Title: TG 18:0_18:2_20:5

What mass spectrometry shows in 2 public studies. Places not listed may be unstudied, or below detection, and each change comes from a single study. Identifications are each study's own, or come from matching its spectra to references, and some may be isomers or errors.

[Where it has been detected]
whole organism (Caenorhabditis elegans)  1 study
whole body (Haemonchus contortus)  1 study

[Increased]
day 12 vs day 2 of adulthood, control RNAi — whole Caenorhabditis elegans worms fed RNAi bacteria — 3.3-fold (n=5)